Homo sapiens LHX2, LIM/homeobox protein Lhx2

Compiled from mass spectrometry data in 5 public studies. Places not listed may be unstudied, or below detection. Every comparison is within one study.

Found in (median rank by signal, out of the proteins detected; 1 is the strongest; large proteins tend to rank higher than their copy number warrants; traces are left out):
- telencephalic organoids: no. 770 of 5900 (1 study)
- double-positive cells: no. 1800 of 5800 (1 study)
- neurons: no. 1900 of 5800 (1 study)
- embryoid bodies: no. 4000 of 9000 (1 study)
- retinal pigment epithelium: no. 4300 of 7100 (1 study)
- foreskin fibroblasts: no. 6100 of 9000 (1 study)
- embryonic stem cells: no. 6200 of 9000 (1 study)

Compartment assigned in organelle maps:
- nucleus: NCI-H1568 cells

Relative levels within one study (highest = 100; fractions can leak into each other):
- embryoid bodies 100, foreskin fibroblasts 38, embryonic stem cells 34
- fractions of neural stem cells: nucleus 100, whole 28, cytosol 7

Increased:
- embryoid bodies differentiated from human H9 embryonic stem cells vs human H9 embryonic stem cells | embryoid body differentiation vs undifferentiated stem cells | 2.9x (n=3)

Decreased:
- human induced pluripotent stem cell-derived retinal pigment epithelium monolayers | 12 h after enzymatic dissociation vs undissociated monolayer | 1.3x (n=3)
- intact dorsal forebrain-enriched telencephalic organoids grown from human H9 embryonic stem cells | day 60 vs day 40 | 1.3x (n=3)

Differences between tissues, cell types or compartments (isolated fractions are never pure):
- human neural stem cells | nucleus vs whole cell input | 3.4x higher (n=4)
- human neural stem cells | nucleus vs cytosol | 11x higher (n=4)
- Homo sapiens | hSYN1::dTomato+ neurons vs SOX2::EGFP+ progenitors at day 40 | 2.4x lower (n=3)
- Homo sapiens | hSYN1::dTomato+ neurons vs SOX2::EGFP+ progenitors at day 60 | 3.5x lower (n=3)
- Homo sapiens | hSYN1::dTomato+ neurons vs SOX2::EGFP+ progenitors at day 90 | 1.8x lower (n=3)